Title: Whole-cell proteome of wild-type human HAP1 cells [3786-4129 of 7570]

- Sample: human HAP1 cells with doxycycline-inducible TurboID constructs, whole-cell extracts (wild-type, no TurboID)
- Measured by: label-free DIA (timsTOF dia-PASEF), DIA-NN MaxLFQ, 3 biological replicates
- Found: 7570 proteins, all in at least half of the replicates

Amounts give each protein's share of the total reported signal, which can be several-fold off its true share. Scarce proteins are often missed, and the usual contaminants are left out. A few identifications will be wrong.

- TRAPPC8 (Trafficking protein particle complex subunit 8); 34 ppm
- NSD2 (Histone-lysine N-methyltransferase NSD2); 34 ppm
- ANAPC16 (Anaphase-promoting complex subunit 16); 34 ppm
- HERC1 (Probable E3 ubiquitin-protein ligase HERC1); 34 ppm
- WDFY1 (WD repeat and FYVE domain-containing protein 1); 34 ppm
- GALE (UDP-glucose 4-epimerase); 34 ppm
- COMMD7 (COMM domain-containing protein 7); 34 ppm
- TRIM32 (E3 ubiquitin-protein ligase TRIM32); 34 ppm
- RAB4A (Ras-related protein Rab-4A); 34 ppm
- FKBPL (FK506-binding protein-like); 34 ppm
- PALD1 (Paladin); 34 ppm
- PHIP (PH-interacting protein); 34 ppm
- HEATR5B (HEAT repeat-containing protein 5B); 34 ppm
- MAGED1 (Melanoma-associated antigen D1); 34 ppm
- DUS2 (tRNA-dihydrouridine(20) synthase [NAD(P)+]-like); 34 ppm
- SMG9 (Nonsense-mediated mRNA decay factor SMG9); 34 ppm
- MRPL22 (Large ribosomal subunit protein uL22m); 34 ppm
- HAX1 (HCLS1-associated protein X-1); 34 ppm
- FGF2 (Fibroblast growth factor 2); 34 ppm
- MKRN2 (E3 ubiquitin-protein ligase makorin-2); 34 ppm
- PEX12 (Peroxisome assembly protein 12); 34 ppm, seen in 2 of 3
- IRAK1 (Interleukin-1 receptor-associated kinase 1); 34 ppm
- TMX3 (Protein disulfide-isomerase TMX3); 34 ppm
- SPTLC2 (Serine palmitoyltransferase 2); 34 ppm
- LRRC41 (Leucine-rich repeat-containing protein 41); 34 ppm
- UBIAD1 (UbiA prenyltransferase domain-containing protein 1); 34 ppm
- ACAP2 (Arf-GAP with coiled-coil, ANK repeat and PH domain-containing protein 2); 34 ppm
- DLG3 (Disks large homolog 3); 34 ppm
- MRPL13 (Large ribosomal subunit protein uL13m); 34 ppm
- PPP4R3B (Serine/threonine-protein phosphatase 4 regulatory subunit 3B); 34 ppm
- MAEA (E3 ubiquitin-protein transferase MAEA); 34 ppm
- ANK3 (Ankyrin-3); 34 ppm
- TEFM (Transcription elongation factor, mitochondrial); 34 ppm
- ZZEF1 (Zinc finger ZZ-type and EF-hand domain-containing protein 1); 34 ppm
- STXBP4 (Syntaxin-binding protein 4); 34 ppm
- PANK1 (Pantothenate kinase 1); 34 ppm
- DHRS7 (Dehydrogenase/reductase SDR family member 7); 34 ppm
- YEATS2 (YEATS domain-containing protein 2); 34 ppm
- CDKN1B (Cyclin-dependent kinase inhibitor 1B); 34 ppm
- DHX40 (Probable ATP-dependent RNA helicase DHX40); 34 ppm
- SELENOO (Protein adenylyltransferase SelO, mitochondrial); 34 ppm
- BPTF (Nucleosome-remodeling factor subunit BPTF); 34 ppm
- SURF2 (Surfeit locus protein 2); 34 ppm
- PDS5B (Sister chromatid cohesion protein PDS5 homolog B); 34 ppm
- PARD6B (Partitioning defective 6 homolog beta); 34 ppm
- GATC (Glutamyl-tRNA(Gln) amidotransferase subunit C, mitochondrial); 34 ppm
- UBE3C (Ubiquitin-protein ligase E3C); 34 ppm
- RABEPK (Rab9 effector protein with kelch motifs); 34 ppm
- ARIH2 (E3 ubiquitin-protein ligase ARIH2); 34 ppm
- MTMR2 (Phosphatidylinositol-3,5-bisphosphate 3-phosphatase MTMR2); 34 ppm
- ATG16L1 (Autophagy-related protein 16-1); 34 ppm
- MLST8 (Target of rapamycin complex subunit LST8); 34 ppm
- SPRYD4 (SPRY domain-containing protein 4); 34 ppm
- SGTB (Small glutamine-rich tetratricopeptide repeat-containing protein beta); 34 ppm
- CLN5 (Bis(monoacylglycero)phosphate synthase CLN5); 33 ppm
- TCF25 (Ribosome quality control complex subunit TCF25); 33 ppm
- NME4 (Nucleoside diphosphate kinase, mitochondrial); 33 ppm
- DNTTIP1 (Deoxynucleotidyltransferase terminal-interacting protein 1); 33 ppm
- PARP2 (Poly [ADP-ribose] polymerase 2); 33 ppm
- MTMR9 (Myotubularin-related protein 9); 33 ppm
- CDK7 (Cyclin-dependent kinase 7); 33 ppm
- KLC4 (Kinesin light chain 4); 33 ppm
- CDCA3 (Cell division cycle-associated protein 3); 33 ppm
- ZNHIT6 (Box C/D snoRNA protein 1); 33 ppm
- AEBP2 (Zinc finger protein AEBP2); 33 ppm
- APOL2 (Apolipoprotein L2); 33 ppm
- IKBKG (NF-kappa-B essential modulator); 33 ppm
- IBA57 (Iron-sulfur cluster assembly factor IBA57, mitochondrial); 33 ppm
- PVR (Poliovirus receptor); 33 ppm
- PM20D2 (Xaa-Arg dipeptidase); 33 ppm
- MIS12 (Protein MIS12 homolog); 33 ppm
- Q6ZSR9 (Uncharacterized protein FLJ45252); 33 ppm
- GIT2 (ARF GTPase-activating protein GIT2); 33 ppm
- RRP36 (Ribosomal RNA processing protein 36 homolog); 33 ppm
- PALS1 (Protein PALS1); 33 ppm
- ZMYM4 (Zinc finger MYM-type protein 4); 33 ppm
- MRPS33 (Small ribosomal subunit protein mS33); 33 ppm
- MASTL (Serine/threonine-protein kinase greatwall); 33 ppm
- NARS2 (Asparaginyl-tRNA synthetase); 33 ppm
- MICOS13 (MICOS complex subunit MIC13); 33 ppm
- HAUS4 (HAUS augmin-like complex subunit 4); 33 ppm
- ZFYVE19 (Abscission/NoCut checkpoint regulator); 33 ppm
- FN3KRP (Ketosamine-3-kinase); 33 ppm
- MRPS30 (Large ribosomal subunit protein mL65); 33 ppm
- MAP4K4 (Mitogen-activated protein kinase kinase kinase kinase 4); 33 ppm
- PRKCD (Protein kinase C delta type); 33 ppm
- RAB6B (Ras-related protein Rab-6B); 33 ppm
- LGALS3 (Galectin-3); 33 ppm
- PIGU (GPI-anchor transamidase component PIGU); 33 ppm
- MED12 (Mediator of RNA polymerase II transcription subunit 12); 33 ppm
- ANAPC4 (Anaphase-promoting complex subunit 4); 33 ppm
- IFT81 (Intraflagellar transport protein 81 homolog); 33 ppm
- HOMER1 (Homer protein homolog 1); 33 ppm
- RARS2 (Probable arginine--tRNA ligase, mitochondrial); 33 ppm
- MYO9B (Unconventional myosin-IXb); 33 ppm
- SAMD1 (Sterile alpha motif domain-containing protein 1); 33 ppm
- CHAC2 (Glutathione-specific gamma-glutamylcyclotransferase 2); 33 ppm
- RRP8 (Ribosomal RNA-processing protein 8); 33 ppm
- MFN2 (Mitofusin-2); 33 ppm
- WDR41 (WD repeat-containing protein 41); 33 ppm
- ZC3H7B (Zinc finger CCCH domain-containing protein 7B); 33 ppm
- TOR2A (Torsin-2A); 33 ppm
- TBK1 (Serine/threonine-protein kinase TBK1); 33 ppm
- SBF1 (Myotubularin-related protein 5); 33 ppm
- AAK1 (AP2-associated protein kinase 1); 32 ppm
- PARD3 (Partitioning defective 3 homolog); 32 ppm
- BLOC1S2 (Biogenesis of lysosome-related organelles complex 1 subunit 2); 32 ppm
- HACL1 (2-hydroxyacyl-CoA lyase 1); 32 ppm
- TNKS (Poly [ADP-ribose] polymerase tankyrase-1); 32 ppm
- TRIP11 (Thyroid receptor-interacting protein 11); 32 ppm
- ZNF512 (Zinc finger protein 512); 32 ppm
- RNF13 (E3 ubiquitin-protein ligase RNF13); 32 ppm
- DPP8 (Dipeptidyl peptidase 8); 32 ppm
- THAP11 (THAP domain-containing protein 11); 32 ppm
- RAP1B (Ras-related protein Rap-1b); 32 ppm
- GOLGA5 (Golgin subfamily A member 5); 32 ppm
- CTSC (Dipeptidyl peptidase 1); 32 ppm
- EPG5 (Ectopic P granules protein 5 homolog); 32 ppm
- CHD7 (Chromodomain-helicase-DNA-binding protein 7); 32 ppm
- NEDD9 (Enhancer of filamentation 1); 32 ppm
- CSNK1D (Casein kinase I isoform delta); 32 ppm
- ERMN (Ermin); 32 ppm
- FCHO2 (F-BAR domain only protein 2); 32 ppm
- SLC4A2 (Anion exchange protein 2); 32 ppm
- HDAC3 (Histone deacetylase 3); 32 ppm
- MCCC2 (Methylcrotonoyl-CoA carboxylase beta chain, mitochondrial); 32 ppm
- MBD2 (Methyl-CpG-binding domain protein 2); 32 ppm
- CELF2 (CUGBP Elav-like family member 2); 32 ppm
- CHD3 (Chromodomain-helicase-DNA-binding protein 3); 32 ppm
- CDKAL1 (Threonylcarbamoyladenosine tRNA methylthiotransferase); 32 ppm
- ETNK1 (Ethanolamine kinase 1); 32 ppm
- AMFR (E3 ubiquitin-protein ligase AMFR); 32 ppm
- GGA2 (ADP-ribosylation factor-binding protein GGA2); 32 ppm
- SOX5 (Transcription factor SOX-5); 32 ppm
- PHF10 (PHD finger protein 10); 32 ppm
- MRPS18C (Small ribosomal subunit protein bS18m); 32 ppm
- PTPN2 (Tyrosine-protein phosphatase non-receptor type 2); 32 ppm
- STX5 (Syntaxin-5); 32 ppm
- ANKRD28 (Serine/threonine-protein phosphatase 6 regulatory ankyrin repeat subunit A); 32 ppm
- BRD3 (Bromodomain-containing protein 3); 32 ppm
- BBLN (Bublin coiled-coil protein); 32 ppm
- VAV2 (Guanine nucleotide exchange factor VAV2); 32 ppm
- SPATS2 (Spermatogenesis-associated serine-rich protein 2); 32 ppm
- ARRB2 (Beta-arrestin-2); 32 ppm
- FAHD2A (Oxaloacetate tautomerase FAHD2A, mitochondrial); 32 ppm
- ATP2B1 (Plasma membrane calcium-transporting ATPase 1); 32 ppm
- IVNS1ABP (Influenza virus NS1A-binding protein); 32 ppm
- SERPINB7 (Serpin B7); 32 ppm
- RAB23 (Ras-related protein Rab-23); 32 ppm
- CCDC85C (Coiled-coil domain-containing protein 85C); 32 ppm
- SCARB2 (Lysosome membrane protein 2); 32 ppm
- TMED1 (Transmembrane emp24 domain-containing protein 1); 32 ppm
- GPM6A (Neuronal membrane glycoprotein M6-a); 32 ppm
- SLX9 (Ribosome biogenesis protein SLX9 homolog); 32 ppm
- FHOD1 (FH1/FH2 domain-containing protein 1); 32 ppm
- RBM7 (RNA-binding protein 7); 32 ppm
- CTDSPL2 (CTD small phosphatase-like protein 2); 32 ppm
- TRAPPC1 (Trafficking protein particle complex subunit 1); 32 ppm
- APBB1 (Amyloid beta precursor protein binding family B member 1); 32 ppm
- TASOR2 (Protein TASOR 2); 32 ppm
- EMC4 (ER membrane protein complex subunit 4); 32 ppm
- SDF2 (Stromal cell-derived factor 2); 32 ppm
- DGCR8 (Microprocessor complex subunit DGCR8); 32 ppm
- GPT2 (Alanine aminotransferase 2); 32 ppm
- SRGAP2 (SLIT-ROBO Rho GTPase-activating protein 2); 32 ppm
- CDC42EP4 (Cdc42 effector protein 4); 32 ppm
- CASK (Peripheral plasma membrane protein CASK); 32 ppm
- SLC25A4 (ADP/ATP translocase 1); 32 ppm
- PCBD2 (Pterin-4-alpha-carbinolamine dehydratase 2); 32 ppm
- PDLIM2 (PDZ and LIM domain protein 2); 32 ppm
- GNPDA2 (Glucosamine-6-phosphate deaminase 2); 32 ppm
- HLCS (Biotin--protein ligase); 31 ppm
- RAB8B (Ras-related protein Rab-8B); 31 ppm
- NDUFS4 (NADH dehydrogenase [ubiquinone] iron-sulfur protein 4, mitochondrial); 31 ppm
- OSBPL3 (Oxysterol-binding protein-related protein 3); 31 ppm
- ALG5 (Dolichyl-phosphate beta-glucosyltransferase); 31 ppm
- NISCH (Nischarin); 31 ppm
- MTMR10 (Myotubularin-related protein 10); 31 ppm
- NTHL1 (Endonuclease III-like protein 1); 31 ppm
- VRK2 (Serine/threonine-protein kinase VRK2); 31 ppm
- ZFPL1 (Zinc finger protein-like 1); 31 ppm
- CCDC59 (Thyroid transcription factor 1-associated protein 26); 31 ppm
- TBC1D4 (TBC1 domain family member 4); 31 ppm
- MAP2K4 (Dual specificity mitogen-activated protein kinase kinase 4); 31 ppm
- LIAT1 (Protein LIAT1); 31 ppm
- IREB2 (Iron-responsive element-binding protein 2); 31 ppm
- NDUFB5 (NADH dehydrogenase [ubiquinone] 1 beta subcomplex subunit 5, mitochondrial); 31 ppm
- ALDH5A1 (Succinate-semialdehyde dehydrogenase, mitochondrial); 31 ppm
- PEX5 (Peroxisomal targeting signal 1 receptor); 31 ppm
- ABLIM1 (Actin-binding LIM protein 1); 31 ppm
- BRD8 (Bromodomain-containing protein 8); 31 ppm
- MCM10 (Protein MCM10 homolog); 31 ppm
- HEXIM1 (Protein HEXIM1); 31 ppm
- PALM3 (Paralemmin-3); 31 ppm
- MRPL18 (Large ribosomal subunit protein uL18m); 31 ppm
- GPALPP1 (GPALPP motifs-containing protein 1); 31 ppm
- FAM177A1 (Protein FAM177A1); 31 ppm
- SLU7 (Pre-mRNA-splicing factor SLU7); 31 ppm
- BCL10 (B-cell lymphoma/leukemia 10); 31 ppm
- COL6A1 (Collagen alpha-1(VI) chain); 31 ppm
- LLGL1 (Lethal(2) giant larvae protein homolog 1); 31 ppm
- PARP4 (Protein mono-ADP-ribosyltransferase PARP4); 31 ppm
- ARID3A (AT-rich interactive domain-containing protein 3A); 31 ppm
- GBE1 (1,4-alpha-glucan-branching enzyme); 31 ppm
- TAF8 (Transcription initiation factor TFIID subunit 8); 31 ppm
- NSMCE2 (E3 SUMO-protein ligase NSE2); 31 ppm
- ZNF609 (Zinc finger protein 609); 31 ppm
- GOLGA1 (Golgin subfamily A member 1); 31 ppm
- MEX3A (RNA-binding protein MEX3A); 31 ppm
- PLXNB2 (Plexin-B2); 31 ppm
- NBAS (NBAS subunit of NRZ tethering complex); 31 ppm
- CEP192 (Centrosomal protein of 192 kDa); 31 ppm
- RAD51 (DNA repair protein RAD51 homolog 1); 31 ppm
- APOO (MICOS complex subunit MIC26); 31 ppm
- MTERF3 (Transcription termination factor 3, mitochondrial); 31 ppm
- CDKN2C (Cyclin-dependent kinase 4 inhibitor C); 31 ppm
- METTL9 (Protein-L-histidine N-pros-methyltransferase); 31 ppm
- INTS2 (Integrator complex subunit 2); 31 ppm
- DNAJC21 (DnaJ homolog subfamily C member 21); 31 ppm
- ALKBH4 (Alpha-ketoglutarate-dependent dioxygenase alkB homolog 4); 31 ppm
- CORO1A (Coronin-1A); 31 ppm
- ARHGAP21 (Rho GTPase-activating protein 21); 31 ppm
- BCKDHA (2-oxoisovalerate dehydrogenase subunit alpha, mitochondrial); 31 ppm
- TRIM21 (E3 ubiquitin-protein ligase TRIM21); 31 ppm
- RPUSD2 (Pseudouridylate synthase RPUSD2); 31 ppm
- TIMM10B (Mitochondrial import inner membrane translocase subunit Tim10 B); 31 ppm
- TTC33 (Tetratricopeptide repeat protein 33); 31 ppm
- ERCC2 (General transcription and DNA repair factor IIH helicase subunit XPD); 31 ppm
- APOOL (MICOS complex subunit MIC27); 31 ppm
- XPNPEP3 (Xaa-Pro aminopeptidase 3); 31 ppm
- NOVA1 (RNA-binding protein Nova-1); 31 ppm
- EIF2AK4 (eIF-2-alpha kinase GCN2); 31 ppm
- SNF8 (Vacuolar-sorting protein SNF8); 31 ppm
- GARRE1 (Granule associated Rac and RHOG effector protein 1); 31 ppm
- SYNRG (Synergin gamma); 31 ppm
- SNX9 (Sorting nexin-9); 31 ppm
- TOR3A (Torsin-3A); 31 ppm
- MRPL16 (Large ribosomal subunit protein uL16m); 31 ppm
- PAXBP1 (PAX3- and PAX7-binding protein 1); 31 ppm
- INTS7 (Integrator complex subunit 7); 31 ppm
- CHD1 (Chromodomain-helicase-DNA-binding protein 1); 31 ppm
- WDR89 (WD repeat-containing protein 89); 31 ppm
- FBXO3 (F-box only protein 3); 30 ppm
- BTBD1 (BTB/POZ domain-containing protein 1); 30 ppm
- PEX1 (Peroxisomal ATPase PEX1); 30 ppm
- POLR3C (DNA-directed RNA polymerase III subunit RPC3); 30 ppm
- CMC4 (Cx9C motif-containing protein 4); 30 ppm
- CHCHD5 (Coiled-coil-helix-coiled-coil-helix domain-containing protein 5); 30 ppm
- ARHGEF12 (Rho guanine nucleotide exchange factor 12); 30 ppm
- PPM1E (Protein phosphatase 1E); 30 ppm
- DICER1 (Endoribonuclease Dicer); 30 ppm
- UQCC1 (Ubiquinol-cytochrome c reductase complex assembly factor 1); 30 ppm
- UTP25 (U3 small nucleolar RNA-associated protein 25 homolog); 30 ppm
- TNFRSF10A (Tumor necrosis factor receptor superfamily member 10A); 30 ppm
- DVL3 (Segment polarity protein dishevelled homolog DVL-3); 30 ppm
- JAM3 (Junctional adhesion molecule C); 30 ppm
- GTF2A1 (Transcription initiation factor IIA subunit 1); 30 ppm
- SIRT1 (NAD-dependent protein deacetylase sirtuin-1); 30 ppm
- HGFAC (Hepatocyte growth factor activator serine protease); 30 ppm
- CTU2 (Cytoplasmic tRNA 2-thiolation protein 2); 30 ppm
- UBR2 (E3 ubiquitin-protein ligase UBR2); 30 ppm
- CCDC134 (Coiled-coil domain-containing protein 134); 30 ppm
- NEK7 (Serine/threonine-protein kinase Nek7); 30 ppm
- PRMT7 (Protein arginine N-methyltransferase 7); 30 ppm
- KDM4A (Lysine-specific demethylase 4A); 30 ppm
- ACTR8 (Actin-related protein 8); 30 ppm
- ERCC4 (DNA repair endonuclease XPF); 30 ppm
- EDRF1 (Erythroid differentiation-related factor 1); 30 ppm
- ARAF (Serine/threonine-protein kinase A-Raf); 30 ppm
- CHD8 (Chromodomain-helicase-DNA-binding protein 8); 30 ppm
- GNAQ (Guanine nucleotide-binding protein G(q) subunit alpha); 30 ppm
- EPB41L5 (Band 4.1-like protein 5); 30 ppm
- DNAJC19 (Mitochondrial import inner membrane translocase subunit TIM14); 30 ppm
- TBC1D1 (TBC1 domain family member 1); 30 ppm
- GOT2 (Aspartate aminotransferase, mitochondrial); 30 ppm
- TST (Thiosulfate sulfurtransferase); 30 ppm
- FNBP1L (Formin-binding protein 1-like); 30 ppm
- KIAA1217 (Sickle tail protein homolog); 30 ppm
- SPINDOC (Spindlin interactor and repressor of chromatin-binding protein); 30 ppm
- SCFD2 (Sec1 family domain-containing protein 2); 30 ppm
- ATAD2B (ATPase family AAA domain-containing protein 2B); 30 ppm
- DGKA (Diacylglycerol kinase alpha); 30 ppm
- ARFGAP3 (ADP-ribosylation factor GTPase-activating protein 3); 30 ppm
- SCRN3 (Secernin-3); 30 ppm
- KIAA0930 (Uncharacterized protein KIAA0930); 30 ppm
- RNF138 (E3 ubiquitin-protein ligase RNF138); 30 ppm
- VPS18 (Vacuolar protein sorting-associated protein 18 homolog); 30 ppm
- REPS1 (RalBP1-associated Eps domain-containing protein 1); 30 ppm
- TPMT (Thiopurine S-methyltransferase); 30 ppm
- MUS81 (Structure-specific endonuclease subunit MUS81); 30 ppm
- ERVK3-1 (Endogenous retrovirus group K3 member 1); 30 ppm
- DLG5 (Disks large homolog 5); 30 ppm
- BLOC1S1 (Biogenesis of lysosome-related organelles complex 1 subunit 1); 30 ppm
- SCAMP4 (Secretory carrier-associated membrane protein 4); 30 ppm
- CDK5RAP2 (CDK5 regulatory subunit-associated protein 2); 30 ppm
- ITPR3 (Inositol 1,4,5-trisphosphate-gated calcium channel ITPR3); 30 ppm
- DIAPH2 (Protein diaphanous homolog 2); 30 ppm
- TFAP4 (Transcription factor AP-4); 30 ppm
- SUV39H1 (Histone-lysine N-methyltransferase SUV39H1); 30 ppm
- TCEAL4 (Transcription elongation factor A protein-like 4); 30 ppm
- VCPIP1 (Deubiquitinating protein VCPIP1); 30 ppm
- VPS36 (Vacuolar protein-sorting-associated protein 36); 30 ppm
- SFT2D3 (Vesicle transport protein SFT2C); 30 ppm
- TAF6 (Transcription initiation factor TFIID subunit 6); 30 ppm
- PRKAB1 (5'-AMP-activated protein kinase subunit beta-1); 30 ppm
- WDR20 (WD repeat-containing protein 20); 30 ppm
- RNASEH2B (Ribonuclease H2 subunit B); 30 ppm
- AMMECR1 (Nuclear protein AMMECR1); 30 ppm
- BAIAP2L1 (BAR/IMD domain-containing adapter protein 2-like 1); 30 ppm
- PLCG2 (1-phosphatidylinositol 4,5-bisphosphate phosphodiesterase gamma-2); 30 ppm
- ACY1 (Aminoacylase-1); 30 ppm
- PRKAR2B (cAMP-dependent protein kinase type II-beta regulatory subunit); 30 ppm
- FBXO9 (F-box only protein 9); 30 ppm
- TAF4 (Transcription initiation factor TFIID subunit 4); 30 ppm
- CHPT1 (Cholinephosphotransferase 1); 30 ppm
- STX8 (Syntaxin-8); 30 ppm
- VAMP2 (Vesicle-associated membrane protein 2); 30 ppm
- RAD51C (DNA repair protein RAD51 homolog 3); 30 ppm
- SLC4A7 (Sodium bicarbonate cotransporter 3); 30 ppm
- ARL6IP5 (PRA1 family protein 3); 30 ppm
- FBXO30 (F-box only protein 30); 30 ppm
- MYCBP2 (E3 ubiquitin-protein ligase MYCBP2); 30 ppm
- NMNAT1 (Nicotinamide/nicotinic acid mononucleotide adenylyltransferase 1); 30 ppm
- PURB (Transcriptional regulator protein Pur-beta); 30 ppm
- ELL (RNA polymerase II elongation factor ELL); 30 ppm
- PCNT (Pericentrin); 30 ppm
- NCOA2 (Nuclear receptor coactivator 2); 30 ppm
- TIPIN (TIMELESS-interacting protein); 29 ppm
- DESI1 (Desumoylating isopeptidase 1); 29 ppm
- STK33 (Serine/threonine-protein kinase 33); 29 ppm
- INTS6 (Integrator complex subunit 6); 29 ppm
- ATP5MJ (ATP synthase F(0) complex subunit j, mitochondrial); 29 ppm
- NECTIN2 (Nectin-2); 29 ppm
- RING1 (E3 ubiquitin-protein ligase RING1); 29 ppm
- AHNAK2 (Protein AHNAK2); 29 ppm, seen in 2 of 3
- RAB24 (Ras-related protein Rab-24); 29 ppm
- ZFAND1 (AN1-type zinc finger protein 1); 29 ppm
- COMMD6 (COMM domain-containing protein 6); 29 ppm
- LONP2 (Lon protease homolog 2, peroxisomal); 29 ppm
- GUSB (Beta-glucuronidase); 29 ppm
- POLR3G (DNA-directed RNA polymerase III subunit RPC7); 29 ppm
- FBXW9 (F-box/WD repeat-containing protein 9); 29 ppm
- AKAP17A (A-kinase anchor protein 17A); 29 ppm
- BOD1L1 (Biorientation of chromosomes in cell division protein 1-like 1); 29 ppm